# rimM – Ribosome maturation factor RimM in Pseudomonas putida

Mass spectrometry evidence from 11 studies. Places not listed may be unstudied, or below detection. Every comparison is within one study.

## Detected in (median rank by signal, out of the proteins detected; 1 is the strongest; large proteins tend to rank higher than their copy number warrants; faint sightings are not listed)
  cultured cells | #1200 of 2100 (10 studies, middle half 1100 to 1300)

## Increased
  p-coumarate added to D-alanine and L-malate vs D-alanine and L-malate alone — engineered Pseudomonas putida KT2440 strain grown in M9 minimal medium — 1.6× (n=3)
  1 g/L isoprenol vs no isoprenol — Pseudomonas putida KT2440 carrying an empty vector — quantified only in 1 g/L isoprenol (n=4)

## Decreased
  48 h vs 8 h in deepwell plates — Pseudomonas putida KT2440 engineered strain 2595 — 1.7× (n=3)
  CRISPRi PP_0368+PP_0812+PP_0813+PP_0815 vs control strain — Pseudomonas putida KT2440 CRISPRi strains engineered for isoprenol production — 1.5× (n=3)
  CRISPRi PP_0812+PP_0813+PP_1317 vs control strain — Pseudomonas putida KT2440 CRISPRi strains engineered for isoprenol production — 1.6× (n=3)
  CRISPRi PP_0812+PP_0815+PP_4189 vs control strain — Pseudomonas putida KT2440 CRISPRi strains engineered for isoprenol production — 1.6× (n=3)
  CRISPRi PP_0814+PP_0815+PP_1506 vs control strain — Pseudomonas putida KT2440 CRISPRi strains engineered for isoprenol production — 1.8× (n=3)
  0.2 mM NaF vs no NaF in crcB deletion — Pseudomonas putida KT2440 cells in early exponential growth — 1.6× (n=3)